# Uncharacterized protein (TGGT1_244460) in Toxoplasma gondii

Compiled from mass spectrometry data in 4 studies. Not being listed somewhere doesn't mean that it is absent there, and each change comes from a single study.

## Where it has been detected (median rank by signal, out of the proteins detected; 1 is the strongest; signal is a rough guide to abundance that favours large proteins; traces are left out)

tachyzoites  rank 780 of 4400 (3 studies, 470 to 940)
cultured cells  rank 890 of 2600 (1 study)

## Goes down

Toxoplasma gondii GT1 tachyzoites purified from infected human foreskin fibroblast cultures; iron depletion (deferoxamine) vs control: 1.7x (n=3)